**A0A287U0I6 – Uncharacterized protein in Hordeum vulgare**

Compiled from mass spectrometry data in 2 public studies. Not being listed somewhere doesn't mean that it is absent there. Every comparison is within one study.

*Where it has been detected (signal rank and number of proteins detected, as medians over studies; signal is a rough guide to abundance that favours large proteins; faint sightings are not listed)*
shoot: no. 910 of 1800 (1 study)
root: no. 1000 of 1900 (1 study)
root tip: no. 1600 of 3900 (1 study)